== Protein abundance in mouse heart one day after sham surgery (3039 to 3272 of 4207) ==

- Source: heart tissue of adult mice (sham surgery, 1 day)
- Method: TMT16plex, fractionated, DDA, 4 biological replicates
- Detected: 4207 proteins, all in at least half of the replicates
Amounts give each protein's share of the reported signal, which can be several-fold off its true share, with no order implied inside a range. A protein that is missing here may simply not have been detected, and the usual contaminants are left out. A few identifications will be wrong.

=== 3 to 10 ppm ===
Active breakpoint cluster region-related protein (Abr) [Q5SSL4]; Actin-binding Rho-activating protein (Abra) [Q8BUZ1]; Acetyl-CoA acetyltransferase, cytosolic (Acat2) [Q8CAY6]; Acetyl-coenzyme A synthetase, cytoplasmic (Acss2) [Q9QXG4]; Actin-related protein 3B (Actr3b) [Q641P0]; Adenylate cyclase type 9 (Adcy9) [P51830]; Adhesion G protein-coupled receptor F5 (Adgrf5) [G5E8Q8]; ATPase family gene 2 protein homolog A (Afg2a) [Q3UMC0]; Arf-GAP with GTPase, ANK repeat and PH domain-containing protein 3 (Agap3) [Q8VHH5]; Protein argonaute-1 (Ago1) [Q8CJG1]; Proline-rich AKT1 substrate 1 (Akt1s1) [Q9D1F4]; Polyunsaturated fatty acid 5-lipoxygenase (Alox5) [P48999]; Alkaline phosphatase, tissue-nonspecific isozyme (Alpl) [P09242]; Rabankyrin-5 (Ankfy1) [Q810B6]; AP-3 complex subunit delta-1 (Ap3d1) [O54774]; Aquaporin-7 (Aqp7) [O54794]; Serine/threonine-protein kinase A-Raf (Araf) [P04627]; Brefeldin A-inhibited guanine nucleotide-exchange protein 2 (Arfgef2) [A2A5R2]; Rho GTPase-activating protein 21 (Arhgap21) [Q6DFV3]; Rho guanine nucleotide exchange factor 15 (Arhgef15) [Q5FWH6]; Rho guanine nucleotide exchange factor 17 (Arhgef17) [Q80U35]; cAMP-regulated phosphoprotein 19 (Arpp19) [P56212]; Calcium-transporting ATPase type 2C member 1 (Atp2c1) [Q80XR2]; BET1 homolog (Bet1) [O35623]; Golgi-resident adenosine 3',5'-bisphosphate 3'-phosphatase (Bpnt2) [Q80V26]; Bone marrow stromal antigen 2 (Bst2) [Q8R2Q8]; Mitotic checkpoint protein BUB3 (Bub3) [Q9WVA3]; Complement C1q subcomponent subunit C (C1qc) [Q02105]; Carbonic anhydrase 14 (Ca14) [Q9WVT6]; Multifunctional protein CAD (Cad) [B2RQC6].
Histone-arginine methyltransferase CARM1 (Carm1) [Q9WVG6]; Carbonyl reductase [NADPH] 3 (Cbr3) [Q8K354]; Coiled-coil domain-containing protein 25 (Ccdc25) [Q78PG9]; Coiled-coil domain-containing protein 9B (Ccdc9b) [A3KGF9]; CDK5 regulatory subunit-associated protein 3 (Cdk5rap3) [Q99LM2]; CDKN2A-interacting protein (Cdkn2aip) [Q8BI72]; Choline/ethanolamine kinase (Chkb) [O55229]; Rab proteins geranylgeranyltransferase component A 1 (Chm) [Q9QXG2]; Cytosolic iron-sulfur assembly component 3 (Ciao3) [Q7TMW6]; Clathrin light chain A (Clta) [O08585]; Protein canopy homolog 4 (Cnpy4) [Q8BQ47]; Cytochrome c oxidase assembly factor 4 homolog, mitochondrial (COA4) [Q8BT51]; Conserved oligomeric Golgi complex subunit 5 (Cog5) [Q8C0L8]; Collagen alpha-1(XXIV) chain (Col24a1) [Q30D77]; Procollagen galactosyltransferase 1 (Colgalt1) [Q8K297]; Coatomer subunit epsilon (Cope) [O89079]; COP9 signalosome complex subunit 5 (Cops5) [O35864]; Atrial natriuretic peptide-converting enzyme (Corin) [Q9Z319]; Heme A synthase COX15 (Cox15) [Q8BJ03]; Cleavage and polyadenylation specificity factor subunit 2 (Cpsf2) [O35218]; Complement component receptor 1-like protein (Cr1l) [Q64735]; Casein kinase I isoform gamma-1 (Csnk1g1) [Q8BTH8]; C-terminal-binding protein 2 (Ctbp2) [P56546]; CST complex subunit CTC1 (Ctc1) [Q5SUQ9]; Cullin-7 (Cul7) [Q8VE73]; Uncharacterized protein C6orf47 homolog (D17h6s53e) [Q9Z1R4]; DDB1- and CUL4-associated factor 6 (Dcaf6) [Q9DC22]; DDB1- and CUL4-associated factor 8 (Dcaf8) [Q8N7N5]; Dynactin subunit 6 (Dctn6) [Q9WUB4]; DENN domain-containing protein 4C (Dennd4c) [A6H8H2].
Disks large-associated protein 4 (Dlgap4) [B1AZP2]; DnaJ homolog subfamily B member 1 (Dnajb1) [Q9QYJ3]; Dedicator of cytokinesis protein 6 (Dock6) [Q8VDR9]; Dihydropyrimidinase-related protein 4 (Dpysl4) [O35098]; Thymidylate kinase (Dtymk) [P97930]; Ephrin-B3 (Efnb3) [O35393]; Eukaryotic translation initiation factor 2 subunit 3, Y-linked (Eif2s3y) [Q9Z0N2]; Elastin (Eln) [P54320]; Glutamyl aminopeptidase (Enpep) [P16406]; Protein 4.2 (Epb42) [P49222]; Ephrin type-A receptor 4 (Epha4) [Q03137]; Endoplasmic reticulum aminopeptidase 1 (Erap1) [Q9EQH2]; Coagulation factor X (F10) [O88947]; Glycosaminoglycan xylosylkinase (Fam20b) [Q8VCS3]; Fibroblast growth factor 1 (Fgf1) [P61148]; FAD-dependent oxidoreductase domain-containing protein 1 (Foxred1) [Q3TQB2]; Protein furry homolog (Fry) [E9Q8I9]; GRB2-associated-binding protein 1 (Gab1) [Q9QYY0]; Transcriptional repressor p66-beta (Gatad2b) [Q8VHR5]; Guanylate-binding protein 3 (Gbp3) [Q61107]; Gem-associated protein 5 (Gemin5) [Q8BX17]; Glucose-induced degradation protein 8 homolog (Gid8) [Q9D7M1]; Golgi-associated plant pathogenesis-related protein 1 (Glipr2) [Q9CYL5]; Guanine nucleotide-binding protein subunit beta-4 (Gnb4) [P29387]; N-acetylglucosamine-6-sulfatase (Gns) [Q8BFR4]; Golgin subfamily A member 1 (Golga1) [Q9CW79]; Golgi membrane protein 1 (Golm1) [Q91XA2]; Golgi SNAP receptor complex member 1 (Gosr1) [O88630]; Glutathione peroxidase 7 (Gpx7) [Q99LJ6]; Guanylate cyclase soluble subunit alpha-1 (Gucy1a1) [Q9ERL9].
H-2 class I histocompatibility antigen, K-B alpha chain (H2-K1) [P01901]; Histone H2A.Z (H2az1) [P0C0S6]; GDH/6PGL endoplasmic bifunctional protein (H6pd) [Q8CFX1]; Intracellular hyaluronan-binding protein 4 (Habp4) [Q9JKS5]; 2-hydroxyacyl-CoA lyase 1 (Hacl1) [Q9QXE0]; Immunity-related GTPase family M protein 3 (Igtp) [Q9DCE9]; Indolethylamine N-methyltransferase (Inmt) [P40936]; Importin-9 (Ipo9) [Q91YE6]; Interferon regulatory factor 3 (Irf3) [P70671]; Integrin alpha-IIb (Itga2b) [Q9QUM0]; Integrin alpha-9 (Itga9) [B8JK39]; Importin subunit alpha-4 (Kpna3) [O35344]; Lysyl oxidase homolog 2 (Loxl2) [P58022]; Phosphatidate phosphatase LPIN1 (Lpin1) [Q91ZP3]; Leucine-rich repeat and calponin homology domain-containing protein 1 (Lrch1) [P62046]; Leucine-rich repeat-containing protein 2 (Lrrc2) [Q8VDB8]; U6 snRNA-associated Sm-like protein LSm2 (Lsm2) [O35900]; Microtubule-associated protein RP/EB family member 3 (Mapre3) [Q6PER3]; Microtubule-associated serine/threonine-protein kinase 4 (Mast4) [Q811L6]; Mutated in colorectal cancers (Mcc) [E9PWI3]; Guanine nucleotide exchange factor DBS (Mcf2l) [Q64096]; DNA replication licensing factor MCM3 (Mcm3) [P25206]; MICAL-like protein 1 (Micall1) [Q8BGT6]; Ubiquitin carboxyl-terminal hydrolase MINDY-1 (Mindy1) [Q76LS9]; MOB-like protein phocein (Mob4) [Q6PEB6]; Adenylyltransferase and sulfurtransferase MOCS3 (Mocs3) [A2BDX3]; Mannosyl-oligosaccharide glucosidase (Mogs) [Q80UM7]; Mitochondrial inner membrane protein Mpv17 (Mpv17) [P19258]; rRNA methyltransferase 3, mitochondrial (Mrm3) [Q5ND52]; Large ribosomal subunit protein uL16m (Mrpl16) [Q99N93].
Large ribosomal subunit protein bL32m (Mrpl32) [Q9DCI9]; Large ribosomal subunit protein mL42 (Mrpl42) [Q9CPV3]; Translation initiation factor IF-2, mitochondrial (Mtif2) [Q91YJ5]; Poly(A) RNA polymerase, mitochondrial (Mtpap) [Q9D0D3]; Peptide chain release factor 1-like, mitochondrial (Mtrf1l) [Q8BJU9]; Myeloid differentiation primary response protein MyD88 (Myd88) [P22366]; Unconventional myosin-Ib (Myo1b) [P46735]; Unconventional myosin-IXb (Myo9b) [Q9QY06]; Myoferlin (Myof) [Q69ZN7]; N-alpha-acetyltransferase 25, NatB auxiliary subunit (Naa25) [Q8BWZ3]; N-acetyl-D-glucosamine kinase (Nagk) [Q9QZ08]; Nuclear distribution protein nudE homolog 1 (Nde1) [Q9CZA6]; Nardilysin (Nrdc) [Q8BHG1]; Netrin-1 (Ntn1) [O09118]; Nuclear pore complex protein Nup88 (Nup88) [Q8CEC0]; Protein odr-4 homolog (Odr4) [Q4PJX1]; Optineurin (Optn) [Q8K3K8]; Oxysterol-binding protein-related protein 2 (Osbpl2) [Q8BX94]; Putative monooxygenase p33MONOX (P33monox) [Q9DBN4]; Polyadenylate-binding protein 2 (Pabpn1) [Q8CCS6]; 2',5'-phosphodiesterase 12 (Pde12) [Q3TIU4]; Dual specificity calcium/calmodulin-dependent 3',5'-cyclic nucleotide phosphodiesterase 1C (Pde1c) [Q64338]; cGMP-dependent 3',5'-cyclic phosphodiesterase (Pde2a) [Q922S4]; Peroxisomal biogenesis factor 19 (Pex19) [Q8VCI5]; Phosphorylase b kinase gamma catalytic chain, skeletal muscle/heart isoform (Phkg1) [P07934]; E3 SUMO-protein ligase PIAS2 (Pias2) [Q8C5D8]; Phosphatidylinositol 3-kinase regulatory subunit alpha (Pik3r1) [P26450]; cAMP-dependent protein kinase inhibitor gamma (Pkig) [O70139]; Probable thioesterase PNKD (Pnkd) [Q69ZP3]; Protein O-glucosyltransferase 2 (Poglut2) [Q9JHP7].
Liprin-beta-1 (Ppfibp1) [Q8C8U0]; Protein phosphatase 1 regulatory subunit (Ppp1r3d) [A2AJW4]; Interferon-inducible double-stranded RNA-dependent protein kinase activator A (Prkra) [Q9WTX2]; Phosphoribosyl pyrophosphate synthase-associated protein 2 (Prpsap2) [Q8R574]; Proteasome subunit beta type-10 (Psmb10) [O35955]; Proteasome activator complex subunit 3 (Psme3) [P61290]; Pentatricopeptide repeat-containing protein 2, mitochondrial (Ptcd2) [Q8R3K3]; Peptidyl-tRNA hydrolase 2, mitochondrial (Ptrh2) [Q8R2Y8]; Uncharacterized protein C15orf61 homolog (Q0VG49); Glutaredoxin-like protein C5orf63 homolog (Q9CWB7); Rab3 GTPase-activating protein non-catalytic subunit (Rab3gap2) [Q8BMG7]; Ran-binding protein 3 (Ranbp3) [Q9CT10]; RanBP-type and C3HC4-type zinc finger-containing protein 1 (Rbck1) [Q9WUB0]; RNA-binding protein 12 (Rbm12) [Q8R4X3]; Splicing factor 45 (Rbm17) [Q8JZX4]; RNA-binding protein 25 (Rbm25) [B2RY56]; RNA-binding protein 3 (Rbm3) [O89086]; RNA-binding protein 39 (Rbm39) [Q8VH51]; RNA-binding protein with multiple splicing (Rbpms) [Q9WVB0]; RING finger and CHY zinc finger domain-containing protein 1 (Rchy1) [Q9CR50]; Reticulocalbin-1 (Rcn1) [Q05186]; Reticulophagy regulator 1 (Retreg1) [Q8VE91]; E3 ubiquitin-protein ligase RNF14 (Rnf14) [Q9JI90]; RING finger protein 214 (Rnf214) [Q8BFU3]; Replication protein A 70 kDa DNA-binding subunit (Rpa1) [Q8VEE4]; Small ribosomal subunit protein eS27-like (Rps27l) [Q6ZWY3]; Ribonucleoside-diphosphate reductase large subunit (Rrm1) [P07742]; RWD domain-containing protein 4 (Rwdd4) [Q9CPR1]; Protein S100-A11 (S100a11) [P50543]; Protein S100-A16 (S100a16) [Q9D708].
Sarcosine dehydrogenase, mitochondrial (Sardh) [Q99LB7]; Protein scribble homolog (Scrib) [Q80U72]; Protein transport protein Sec61 subunit alpha isoform 1 (Sec61a1) [P61620]; Pigment epithelium-derived factor (Serpinf1) [P97298]; Sphingosine-1-phosphate phosphatase 1 (Sgpp1) [Q9JI99]; Leucine-rich repeat protein SHOC-2 (Shoc2) [O88520]; Tricarboxylate transport protein, mitochondrial (Slc25a1) [Q8JZU2]; Solute carrier family 25 member 34 (Slc25a34) [A2ADF7]; Solute carrier family 4 (anion exchanger), member 1, adaptor protein (Slc4a1ap) [E9PX68]; Schlafen family member 5 (Slfn5) [Q8CBA2]; Stromal membrane-associated protein 2 (Smap2) [Q7TN29]; N-lysine methyltransferase SMYD2 (Smyd2) [Q8R5A0]; Signal recognition particle receptor subunit alpha (Srpra) [Q9DBG7]; Serine/arginine repetitive matrix protein 2 (Srrm2) [Q8BTI8]; Signal transducer and transcription activator 6 (Stat6) [P52633]; Serine/threonine-protein kinase 24 (Stk24) [Q99KH8]; STE20-related kinase adapter protein beta (Stradb) [Q8K4T3]; Syntaxin-2 (Stx2) [Q00262]; Syntaxin-binding protein 1 (Stxbp1) [O08599]; Syntaxin-binding protein 6 (Stxbp6) [Q8R3T5]; Small ubiquitin-related modifier 1 (Sumo1) [P63166]; SUN domain-containing protein 1 (Sun1) [Q9D666]; Antigen peptide transporter 2 (Tap2) [P36371]; TBC1 domain family member 15 (Tbc1d15) [Q9CXF4]; Ribosome quality control complex subunit TCF25 (Tcf25) [Q8R3L2]; Testis-expressed protein 264 homolog (Tex264) [E9Q137]; Mitochondrial import inner membrane translocase subunit Tim22 (Timm22) [Q9CQ85]; Triokinase/FMN cyclase (Tkfc) [Q8VC30]; Transmembrane protein 87A (Tmem87a) [Q8BXN9]; TATA element modulatory factor (Tmf1) [B9EKI3].
Transportin-3 (Tnpo3) [Q6P2B1]; Tumor protein p63-regulated gene 1-like protein (Tprg1l) [Q9DBS2]; TRAF-type zinc finger domain-containing protein 1 (Trafd1) [Q3UDK1]; TP53-regulated inhibitor of apoptosis 1 (Triap1) [Q9D8Z2]; TRIO and F-actin-binding protein (Triobp) [Q99KW3]; Thyroid receptor-interacting protein 6 (Trip6) [Q9Z1Y4]; Pseudouridylate synthase TRUB2, mitochondrial (Trub2) [Q91WG3]; Hamartin (Tsc1) [Q9EP53]; Translin-associated protein X (Tsnax) [Q9QZE7]; UDP-N-acetylhexosamine pyrophosphorylase (Uap1) [Q91YN5]; Ubiquitin-like modifier-activating enzyme 6 (Uba6) [Q8C7R4]; Ubiquilin-1 (Ubqln1) [Q8R317]; E3 ubiquitin-protein ligase UBR2 (Ubr2) [Q6WKZ8]; Uridine 5'-monophosphate synthase (Umps) [P13439]; Ubiquinol-cytochrome c reductase complex assembly factor 4 (Uqcc4) [Q6RUT7]; Ubiquitin carboxyl-terminal hydrolase 25 (Usp25) [P57080]; Vacuolar protein sorting-associated protein 16 homolog (Vps16) [Q920Q4]; Vacuolar protein sorting-associated protein 18 homolog (Vps18) [Q8R307]; von Willebrand factor A domain-containing protein 1 (Vwa1) [Q8R2Z5]; Actin nucleation-promoting factor WASL (Wasl) [Q91YD9]; WW domain-binding protein 11 (Wbp11) [Q923D5]; Protein YIF1B (Yif1b) [Q9CX30]; YTH domain-containing family protein 2 (Ythdf2) [Q91YT7]; Zinc finger CCCH-type antiviral protein 1 (Zc3hav1) [Q3UPF5].